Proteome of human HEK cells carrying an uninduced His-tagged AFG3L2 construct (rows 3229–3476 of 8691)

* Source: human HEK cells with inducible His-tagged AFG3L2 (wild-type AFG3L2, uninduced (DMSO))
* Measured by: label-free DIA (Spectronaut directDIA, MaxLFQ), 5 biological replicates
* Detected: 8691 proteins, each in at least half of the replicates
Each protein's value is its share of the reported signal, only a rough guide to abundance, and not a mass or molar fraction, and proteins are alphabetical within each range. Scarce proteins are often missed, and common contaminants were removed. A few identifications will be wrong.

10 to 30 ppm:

* ABHD16A
* ABLIM1
* ABT1
* ACAA1
* ACAP2
* ACP2
* ACTR6
* ADAMTS1
* ADPGK
* AKT1
* ANKMY2
* ANKRD52
* ANLN
* APAF1
* APH1A
* ASRGL1
* ATAT1
* ATE1
* BAIAP2L1
* BCAS2
* BRPF1
* BTF3L4
* BUB1
* C2CD5
* CAB39
* CAMSAP2
* CCDC51
* CD46
* CDC34
* CDC42BPA
* CDK16
* CENPV
* CEP131
* CGN
* CHD7
* CHMP1A
* CHUK
* CNOT11
* CNOT6
* COG8
* COL14A1
* CSNK1G2
* CTTNBP2NL
* DCAF1
* DDA1
* DDHD2
* DERL2
* DGCR8
* DGKE
* DPM3
* DTL
* EBF3
* EDRF1
* EEFSEC
* EHHADH
* EIF2D
* EIF4ENIF1
* ENGASE
* EPHB2
* EPS15
* EPS8
* ERAP2
* ESS2
* FAHD2A
* FANCD2
* FBXL18
* FCF1
* FDXR
* FKBP15
* FMNL2
* FOCAD
* FOXP4
* GALNT3
* GATB
* GCAT
* GCC1
* GCC2
* GET3
* GNAI3
* GNAQ
* GNB1L
* GPAT3
* GPAT4
* GPR89A/GPR89B
* GSN
* GSTK1
* GTF2E1
* GTF2H4
* GTPBP8
* HEATR6
* HIKESHI
* HLTF
* HMCES
* HOXB9
* INTS2
* INTS4
* ISG20L2
* ITPRID2
* ITSN2
* JMJD6
* KDM2A
* KDSR
* KIAA1671
* KIF20A
* KIF20B
* KIF7
* LANCL2
* LARS2
* LIN9
* LLGL2
* LONRF2
* LRPAP1
* LRRC8A
* MAPK12
* MARCHF5
* MARS2
* MAZ
* MB21D2
* MBD3
* MED20
* MED24
* MGA
* MIOS
* MMS22L
* MORC3
* MPP2
* MRPL4
* MRTFA
* MTF2
* MTNAP1
* MVK
* NCOR1
* NCR3LG1
* NKTR
* NOTCH2
* NRDE2
* NSD3
* NSRP1
* NT5C
* NUDT1
* NUDT15
* NUDT16
* NUFIP1
* OAS3
* ORC2
* OSBPL8
* PAAT
* PGRMC1
* PHF2
* PIBF1
* PIP4K2C
* PLEKHA5
* PLXNA1
* PODXL
* PPHLN1
* PPP1R8
* PPP2R5A
* RAB11FIP1
* RAB12
* RABEPK
* RABGEF1
* RALGAPB
* RANBP10
* RAP1GDS1
* RMC1
* RNF14
* RPRD2
* RRP8
* RTN4IP1
* SACS
* SALL2
* SAP130
* SAPCD2
* SASS6
* SCARB1
* SCLY
* SCPEP1
* SEC61A2
* SEC62
* SELENOH
* SENP3
* SESN2
* SKIC8
* SLC30A6
* SLC33A1
* SMG1
* SNX30
* SPC25
* SPECC1
* SPIRE1
* SPRYD4
* SPTLC1
* SRFBP1
* SRSF12
* STAG2
* STAM
* STK38
* STK39
* TACC1
* TAF9B
* TBK1
* TDP2
* TDRD3
* TEDC1
* TERF2
* TFB2M
* TIMM21
* TMEM106B
* TMEM245
* TNRC6A
* TOP3B
* TP53BP1
* TPMT
* TRABD
* TRAPPC11
* TRIM11
* TRIOBP
* TRIP10
* TSPAN6
* TUT7
* TXNDC12
* UBE2J2
* UBL4A
* UCK1
* UGGT2
* USE1
* USP13
* USP47
* UTP11
* VCPIP1
* VPS13A
* VPS18
* WASF1
* WASHC5
* WDR41
* WDR55
* WDR62
* WIPF2
* WRAP73
* YBX3
* ZCCHC17
* ZCCHC4
* ZGPAT
* ZNF24
* ZNF281
* ZNF428
* ZNF512B
* ZZEF1